== PI 18:0_20:4 ==

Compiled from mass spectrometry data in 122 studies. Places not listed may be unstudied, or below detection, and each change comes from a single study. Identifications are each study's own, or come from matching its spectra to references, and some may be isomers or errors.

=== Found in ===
blood plasma (Homo sapiens)  22 studies
liver (Mus musculus)  8 studies
blood plasma (Mus musculus)  7 studies
blood serum (Mus musculus)  7 studies
blood serum (Homo sapiens)  4 studies
heart (Mus musculus)  4 studies
HEK293 cells (Homo sapiens)  2 studies
liver (Homo sapiens)  2 studies
MDA-MB-231 cells (Homo sapiens)  2 studies
left ventricle (Homo sapiens)  2 studies
iPSC-derived microglia (Homo sapiens)  2 studies
brain (Mus musculus)  2 studies
ear skin (Mus musculus)  2 studies
skeletal muscle (Mus musculus)  2 studies
white adipose tissue (Mus musculus)  2 studies
lung (Mus musculus)  2 studies
basal ganglia (Mus musculus)  2 studies
cerebellum (Mus musculus)  2 studies
cerebral cortex (Mus musculus)  2 studies
hippocampus (Mus musculus)  2 studies
hypothalamus (Mus musculus)  2 studies
medulla (Mus musculus)  2 studies
midbrain (Mus musculus)  2 studies
olfactory bulb (Mus musculus)  2 studies
pons (Mus musculus)  2 studies
thalamus (Mus musculus)  2 studies
cerebrum (Mus musculus)  2 studies
right ventricle (Ovis aries)  2 studies
right ventricle (Rattus norvegicus)  2 studies
blood plasma (Rattus norvegicus)  2 studies
skeletal muscle (Bos taurus)  1 study
MDCK cells (Canis lupus familiaris)  1 study
1771 cells (Canis lupus familiaris)  1 study
17CM98 cells (Canis lupus familiaris)  1 study
Abram cells (Canis lupus familiaris)  1 study
Angus cells (Canis lupus familiaris)  1 study
Bliley cells (Canis lupus familiaris)  1 study
C2 cells (Canis lupus familiaris)  1 study
CML10C2 cells (Canis lupus familiaris)  1 study
CML6M cells (Canis lupus familiaris)  1 study
CMT12 cells (Canis lupus familiaris)  1 study
CMT27 cells (Canis lupus familiaris)  1 study
CTAC cells (Canis lupus familiaris)  1 study
Cindy-HSA cells (Canis lupus familiaris)  1 study
D17 cells (Canis lupus familiaris)  1 study
DH82 cells (Canis lupus familiaris)  1 study
Den-HSA cells (Canis lupus familiaris)  1 study
Gracie cells (Canis lupus familiaris)  1 study
HMPOS cells (Canis lupus familiaris)  1 study
Jones cells (Canis lupus familiaris)  1 study
Kinsey cells (Canis lupus familiaris)  1 study
McKinley cells (Canis lupus familiaris)  1 study
Moresco cells (Canis lupus familiaris)  1 study
Nike cells (Canis lupus familiaris)  1 study
OS24 cells (Canis lupus familiaris)  1 study
OSA8 cells (Canis lupus familiaris)  1 study
PARKS cells (Canis lupus familiaris)  1 study
SB cells (Canis lupus familiaris)  1 study
STSA-1 cells (Canis lupus familiaris)  1 study
Tyler1 cells (Canis lupus familiaris)  1 study
Tyler2 cells (Canis lupus familiaris)  1 study
Yamane cells (Canis lupus familiaris)  1 study
skeletal muscle (Danio rerio)  1 study
whole body (Haemonchus contortus)  1 study
dried blood spots (Homo sapiens)  1 study
K562 cells (Homo sapiens)  1 study
tongue (Homo sapiens)  1 study
breast milk (Homo sapiens)  1 study
subcutaneous adipose tissue (Homo sapiens)  1 study
visceral adipose tissue (Homo sapiens)  1 study
bone (Homo sapiens)  1 study
fallopian tube epithelial cells (Homo sapiens)  1 study
ovarian cancer cells (Homo sapiens)  1 study
A375 cells (Homo sapiens)  1 study
A549 cells (Homo sapiens)  1 study
A549 cells (Homo sapiens with Rickettsia parkeri)  1 study
hippocampus (Homo sapiens)  1 study
HCT116 spheroids (Homo sapiens)  1 study
HT-29 spheroids (Homo sapiens)  1 study
cerebrospinal fluid (Homo sapiens)  1 study
aortic valve (Homo sapiens)  1 study
U2OS cells (Homo sapiens)  1 study
MIA PaCa-2 cells (Homo sapiens)  1 study
blood (Homo sapiens)  1 study
HAP1 cells (Homo sapiens)  1 study
Hep3B cells (Homo sapiens)  1 study
RCC4 cells (Homo sapiens)  1 study
dorsolateral prefrontal cortex (Homo sapiens)  1 study
HT-1080 cells (Homo sapiens)  1 study
glioblastoma stem cells (Homo sapiens)  1 study
microglia (Homo sapiens)  1 study
MCF10A cells (Homo sapiens)  1 study
white adipose tissue (Homo sapiens)  1 study
liver (Macaca fascicularis)  1 study
blood serum (Macaca fascicularis)  1 study
hepatic portal vein serum (Macaca fascicularis)  1 study
brain (Mesocricetus auratus)  1 study
C2C12 cells (Mus musculus)  1 study
adrenal gland (Mus musculus)  1 study
brown adipose tissue (Mus musculus)  1 study
eye (Mus musculus)  1 study
kidney (Mus musculus)  1 study
small intestine (Mus musculus)  1 study
testis (Mus musculus)  1 study
cecal contents (Mus musculus)  1 study
cecal contents (Mus musculus with Clostridioides difficile)  1 study
feces (Mus musculus)  1 study
NIH-3T3 cells (Mus musculus)  1 study
skin (Mus musculus)  1 study
blood plasma (Mus musculus with Plasmodium chabaudi)  1 study
retina (Mus musculus)  1 study
spleen B cells (Mus musculus)  1 study
lung airways (Mus musculus)  1 study
blood serum (Mus musculus with Toxoplasma gondii)  1 study
cultured kidney cells (Mus musculus)  1 study
lung (Mus musculus with Mycobacterium tuberculosis)  1 study
adipose tissue (Mus musculus)  1 study
colon mucosa (Mus musculus)  1 study
KPC cells (Mus musculus)  1 study
stomach contents (Mus musculus)  1 study
proximal small intestine contents (Mus musculus)  1 study
mid small intestine contents (Mus musculus)  1 study
distal small intestine contents (Mus musculus)  1 study
heart ventricle (Mus musculus)  1 study
liver tumor (Mus musculus)  1 study
bronchoalveolar lavage fluid (Mus musculus)  1 study
CD8+ T cells (Mus musculus)  1 study
mPDAC1 cells (Mus musculus)  1 study
pancreatic tumor cancer cells (Mus musculus)  1 study
pancreatic cancer cells (Mus musculus)  1 study
gastrocnemius muscle (Mus musculus)  1 study
microglia (Mus musculus)  1 study
spinal cord (Mus musculus)  1 study
bone marrow-derived macrophages (Mus musculus)  1 study
cortex (Mus musculus)  1 study
spleen (Myotis lucifugus)  1 study
spleen (Myotis lucifugus with Pseudogymnoascus destructans)  1 study
blood serum (Rattus norvegicus)  1 study
hippocampus (Rattus norvegicus)  1 study
gastrocnemius muscle (Rattus norvegicus)  1 study
heart (Rattus norvegicus)  1 study
kidney (Rattus norvegicus)  1 study
lung (Rattus norvegicus)  1 study
liver (Rattus norvegicus)  1 study
brown adipose tissue (Rattus norvegicus)  1 study
white adipose tissue (Rattus norvegicus)  1 study
optic chiasm (Xenopus laevis)  1 study
optic tectum (Xenopus laevis)  1 study

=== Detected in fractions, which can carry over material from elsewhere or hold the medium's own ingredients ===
skeletal muscle, mitochondria (Homo sapiens)  1 study
heart, mitochondria (Mus musculus)  1 study
skeletal muscle, mitochondria (Mus musculus)  1 study
blood plasma, lipoprotein fractions (Mus musculus)  1 study
kidney cortex, mitochondria (Rattus norvegicus)  1 study

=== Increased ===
ranolazine vs no ranolazine, in vemurafenib-resistant cells [human A375 melanoma cells]: 1.6-fold (n=4)
pansteatitis vs healthy, in males [adipose tissue of wild-caught male Mozambique tilapia from Loskop Dam]: 2.3-fold (n=9)
ozone vs air exposure, both on antibiotic-treated water [serum of adult male C57BL/6J mice]: 2-fold (n=7)
high-fat high-sugar diet vs chow diet control [peripheral blood serum of aged male cynomolgus macaques]: 2.2-fold (n=3)
bleomycin (2 weeks) vs saline [bronchoalveolar lavage fluid of adult male C57BL/6 mice]: 1.9-fold (n=6)
bleomycin (4 weeks) vs saline [bronchoalveolar lavage fluid of adult male C57BL/6 mice]: 2.2-fold (n=6)
4 weeks after Mycobacterium tuberculosis infection vs uninfected [lung of adult female BALB/c mice]: 2-fold (n=6)
12 weeks after Mycobacterium tuberculosis infection vs uninfected [lung of adult female BALB/c mice]: 1.9-fold (n=5)
serum-free medium (48 h) vs DMSO vehicle in serum-containing medium [mouse NIH-3T3 fibroblasts]: 1.7-fold (n=3)
staurosporine (48 h) vs DMSO vehicle [mouse NIH-3T3 fibroblasts]: 1.6-fold (n=3)
cycloheximide (48 h) vs DMSO vehicle [mouse NIH-3T3 fibroblasts]: 1.6-fold (n=3)
lipid-depleted vs lipid-replete serum, in TIFM + arginine [KrasG12D; Trp53-null mouse pancreatic ductal adenocarcinoma cells (mPDAC1) cultured in TIFM supplemented with 1.149 mM arginine]: 3.6-fold (n=3)

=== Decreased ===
alkylglycerol diet vs standard chow, in dilated cardiomyopathy [blood plasma of 26-week-old female mice]: 1.6-fold (n=7)
alkylglycerol diet vs standard chow, in non-transgenic mice [blood plasma of 26-week-old female mice]: 2-fold (n=11)
streptozotocin-induced diabetes (16 weeks) vs non-diabetic vehicle [blood plasma of adult male FVB/NJ mice]: 1.5-fold (n=6)
E. lenta AB12n2 colonization vs germ-free [serum of gnotobiotic male C57BL/6J mice]: 2.3-fold (n=4)
skeletonised bone after 219-872 days outdoors vs fresh bone before placement [anterior midshaft tibial cortical bone of human female body donors]: 27-fold (n=4)
3 months after delivery vs at delivery [breast milk of lactating women]: 3.5-fold (n=44)
Fads2 knockout vs wild type [ear skin of 8-10 week old male C57BL/6J mice]: 1.9-fold (n=3)
Fads2 knockout vs wild type [eye of 8-10 week old male C57BL/6J mice]: 1.7-fold (n=3)
Fads2 knockout vs wild type [kidney of 8-10 week old male C57BL/6J mice]: 1.6-fold (n=3)
Fads2 knockout vs wild type [liver of 8-10 week old male C57BL/6J mice]: 1.9-fold (n=3)
chronic 10% CCl4 vs olive oil control [liver of adult male mice]: 1.7-fold (n=6)
thapsigargin (6 h) vs DMSO vehicle [mouse NIH-3T3 fibroblasts]: 1.5-fold (n=3)
valinomycin (24 h) vs DMSO vehicle [mouse NIH-3T3 fibroblasts]: 2.2-fold (n=3)
arginine supplementation (1.149 mM) vs none, in TIFM with lipid-replete serum [KrasG12D; Trp53-null mouse pancreatic ductal adenocarcinoma cells (mPDAC1) cultured in TIFM supplemented with 1.149 mM arginine vs KrasG12D; Trp53-null mouse pancreatic ductal adenocarcinoma cells (mPDAC1) cultured in TIFM]: 3.2-fold (n=3)
Fads2 knockout vs wild type [small intestine of 8-10 week old male C57BL/6J mice]: 2.7-fold (n=3)
3 days after induction of differentiation vs preadipocytes [primary human subcutaneous white preadipocytes expanded in culture and differentiated into adipocytes]: 2-fold (n=3)
Fads2 knockout vs wild type [testis of 8-10 week old male C57BL/6J mice]: 2.7-fold (n=3)
Fads2 knockout vs wild type [white adipose tissue of 8-10 week old male C57BL/6J mice]: 2-fold (n=3)